Title: Rmet_5000 – DUF1254 domain-containing protein in Cupriavidus metallidurans

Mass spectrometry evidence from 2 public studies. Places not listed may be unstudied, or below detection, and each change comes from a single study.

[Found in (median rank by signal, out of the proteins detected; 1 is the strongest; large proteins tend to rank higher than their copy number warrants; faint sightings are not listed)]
• cultured cells | no. 440 of 1900 (2 studies, 210 to 670)

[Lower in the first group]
• Cupriavidus metallidurans CH34 cells in mineral water; copper (5 days) vs untreated: 2.1-fold (n=3)
• Cupriavidus metallidurans CH34 cells in mineral water; copper ions (2 days) vs untreated: 4.7-fold (n=3)
• Cupriavidus metallidurans CH34 cells in mineral water; copper ions (3 days) vs untreated: 6.9-fold (n=3)
• Cupriavidus metallidurans CH34 cells in mineral water; copper ions (4 days) vs untreated: 8.7-fold (n=3)